Formin-like protein (Frl), Drosophila melanogaster

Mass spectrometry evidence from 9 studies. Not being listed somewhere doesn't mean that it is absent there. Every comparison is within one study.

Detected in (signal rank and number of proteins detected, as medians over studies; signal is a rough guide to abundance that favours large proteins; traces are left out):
- S2R+ cells  rank 880 of 4200 (1 study)
- S2 cells  rank 850 of 1400 (1 study)
- S2 cells (Drosophila melanogaster with Cricket paralysis virus)  rank 880 of 1400 (1 study)
- prepupa  rank 2800 of 6900 (1 study)
- head  rank 3700 of 6200 (2 studies, 2600 to 4800)

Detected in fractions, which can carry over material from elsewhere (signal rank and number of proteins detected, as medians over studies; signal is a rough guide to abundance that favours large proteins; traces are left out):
- S2 cells, lipid droplets  rank 190 of 4100 (1 study)
- Kc167 cells, nucleus  rank 400 of 3600 (1 study)

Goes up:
- whole third instar Drosophila melanogaster larvae | POLγ exonuclease-deficient mtDNA mutator vs tamas wild-type control | 2.8x (n=4)

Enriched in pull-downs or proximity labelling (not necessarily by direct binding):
- anti-GFP pull-downs from salivary glands of third instar Drosophila melanogaster larvae | MIM-Emerald pull-down vs yw control pull-down | 13x (n=4)